TUFM, Elongation factor Tu in Oryctolagus cuniculus [G1SI29]

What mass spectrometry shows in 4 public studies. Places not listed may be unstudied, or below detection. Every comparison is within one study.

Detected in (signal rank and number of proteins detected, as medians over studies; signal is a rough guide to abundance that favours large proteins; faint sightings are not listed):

heart left ventricle	#110 of 4300 (1 study)
liver	#250 of 800 (3 studies, 230 to 400)
liver (Oryctolagus cuniculus with Rabbit haemorrhagic disease virus)	#450 of 1200 (1 study)